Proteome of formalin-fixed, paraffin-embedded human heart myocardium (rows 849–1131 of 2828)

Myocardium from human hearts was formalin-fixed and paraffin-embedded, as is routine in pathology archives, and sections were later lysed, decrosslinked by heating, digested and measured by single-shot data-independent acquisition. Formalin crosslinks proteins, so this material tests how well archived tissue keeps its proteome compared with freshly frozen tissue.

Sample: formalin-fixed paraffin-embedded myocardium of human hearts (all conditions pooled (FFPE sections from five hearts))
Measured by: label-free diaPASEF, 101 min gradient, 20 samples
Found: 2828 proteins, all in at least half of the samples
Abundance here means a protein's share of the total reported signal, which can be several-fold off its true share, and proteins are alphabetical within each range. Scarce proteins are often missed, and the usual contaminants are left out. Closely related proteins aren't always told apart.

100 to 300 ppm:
AAMDC; ABHD10; ACTR2; ACTR3; ADHFE1; AKR1C3; AKR7A2; ALDH1B1; ANKRD2.
ANXA4; AP2A1; APOB; ARF5; ARPC3; AUH; BAG2; BAG3; C8G.
CA3; CALU; CAPNS1; CCDC141; CDC37; CES1; CPPED1; CST3; CTSG.
CYB5B; DCTN2; DDOST; DHRS4; DNM1L; EIF2S1; EIF2S3; EIF3E; EIF4H.
ELANE; ENO2; FAH; FAM162A; FBLN2; FIS1; FLOT1; FLOT2; FN3K.
FUNDC2; G6PD; GCDH; GPT; GSR; ILVBL; ITIH4; JPH2; LAMP2.
LETM1; LMO7; LMOD2; LYPLA1; MACROD1; MAP4; MCAM; ME1; MMRN2.
MMUT; MRPS26; MRPS6; MSRB2; MT-CO1; MTCH2; MTHFD1; MYPN; NAGK.
NAXE; NCEH1; NDRG2; NDUFAF3; NDUFV3; NFS1; NIBAN1; NQO2; NUDC.
PA2G4; PAFAH1B1; PALMD; PCBP1; PDK1; PGD; PPP2CB; PRKCSH; PRXL2A.
PSMA6; PSMD13; PSMD6; RAB7A; RAD23B; RDH14; RIDA; RPL27; RPL28.
RPL32; RPL36A; RPN2; RPS12; S100A10; SERPINF1; SH3BGRL3; SLC25A20; SLC2A1.
SLC8A1; SNRPB/SNRPN; SPTA1; TAF15; TMED10; TMED2; TMED7; TNNI1; TNS1.
TPD52L2; TPSB2/TPSAB1; TXNDC5; UNC45B; VAPA; VCAN; VPS35; WBP2.

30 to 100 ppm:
AASS; ACAA1; ADD1; ADD3; ADSS1; AGT; AKR1A1; ALDH3A2; ANK1; ANK3; AP2B1; APMAP; ATAD3A; ATIC; ATP6V1A; C1QC; C4BPA; C5; CA4; CALD1; CAMK2B; CAST; CAVIN4.
CCT7; CD9; CFH; CLIC1; CLTA; COA3; COL6A6; CPVL; CRIP1; CUL5; DARS1; DCTN1; DDX1; DDX17; DDX39B; DNAJA2; DNAJA3; DNM2; DNPEP; DPYSL3; DYNC1I2; DYNLRB1; ECHDC3.
EEF1B2; EHD1; EIF1; ELOB; EMD; EML2; EPRS1; FAHD2A; FARSB; FMC1; GALM; GPD1; HEBP1; HEXB; HIBCH; HINT2; HNRNPD; HNRNPU; HP1BP3; HSD17B12; HSD17B8; HSPA4; HSPB3.
IBA57; IGHM; IGHV3-7; IGHV6-1; IGKV1D-13/IGKV1-13; IGLV3-21; ILK; ITIH2; KCTD12; MAP3K20; MCEE; MFGE8; MRPL38; MRPL43; MRPS16; MRPS22; MRPS24; MRPS28; MYLK3; NAMPT; NCAM1; NDRG4; NHLRC2.
NLRX1; NRAP; NSFL1C; NUP155; NUTF2; OPLAH; PACSIN2; PAFAH1B2; PARVA; PCBD2; PCBP2; PCYT2; PDCD6; PDIA4; PEA15; PGRMC2; PITRM1; PLG; PNP; PNPT1; PPP1R12B; PPP3CC; PPT1.
PRTN3; PSMC5; PSMD11; PSMD12; PSMD14; PSMD2; PSMD7; PSMD8; PSME1; PSME2; RAB14; RAB35; RPL24; RPS24; RUVBL1; SDHC; SDHD; SEC22B; SEC23A; SET; SH3BGR; SH3BGRL; SIRT3.
SLC25A24; SLIRP; SRSF3; SRSF7; STBD1; SUN2; SYNGR2; TAGLN2; THBS4; TIMM44; TMED1; TMEM43; TMEM65; TMX4; TNXB; TPT1; TRIM55; TXNRD1; UGGT1; USP5.